Semaphorin-5A (Sema5a) in Mus musculus

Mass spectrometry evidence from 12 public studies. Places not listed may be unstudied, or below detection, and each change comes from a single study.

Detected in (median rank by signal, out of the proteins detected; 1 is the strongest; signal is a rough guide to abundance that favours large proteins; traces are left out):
* urine; rank 880 of 2000 (1 study)
* kidney glomerulus; rank 3200 of 8800 (1 study)
* glomerulus; rank 2900 of 6200 (2 studies, 2300 to 3500)
* dentate gyrus; rank 2700 of 4700 (1 study)
* podocytes; rank 4200 of 7400 (1 study)
* ovary; rank 4900 of 7900 (1 study)
* glomeruli; rank 5500 of 9700 (1 study)
* hippocampus; rank 4600 of 6800 (2 studies, 3900 to 5300)

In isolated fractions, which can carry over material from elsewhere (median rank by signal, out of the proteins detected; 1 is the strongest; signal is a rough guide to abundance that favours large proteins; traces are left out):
* 9091 pancreatic cancer cells, culture medium; rank 180 of 2700 (1 study)

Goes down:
* trametinib plus nintedanib (3 days) vs untreated, in secreted proteins in concentrated culture supernatant of mouse 9091 pancreatic cancer cells: 27x (n=3)
* trametinib plus nintedanib (7 days) vs untreated, in secreted proteins in concentrated culture supernatant of mouse 9091 pancreatic cancer cells: 97x (n=3)
* C. rodentium-attached vs non-attached cells, wild-type infection at 6 dpi, in EpCAM+ colonic epithelial cells sorted from distal colon of C57BL/6 mice: 2.4x (n=3)
* C. rodentium-attached vs non-attached cells, CRM12 infection at 6 dpi, in EpCAM+ colonic epithelial cells sorted from distal colon of C57BL/6 mice: 1.5x (n=3)
* 4 weeks vs 1 week of age, in kidney of C57BL/6J mice: 4.9x (n=10)

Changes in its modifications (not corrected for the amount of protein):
* Y1063 phosphotyrosine (Q62217): Fgfr2 lacking exon 18 vs full-length Fgfr2, in mouse NMuMG mammary epithelial cells stably expressing the indicated construct: quantified only in Fgfr2-dE18 (n=3)
* Y1067 phosphotyrosine (Q62217): Fgfr2 lacking exon 18 vs full-length Fgfr2, in mouse NMuMG mammary epithelial cells stably expressing the indicated construct: quantified only in Fgfr2-dE18 (n=3)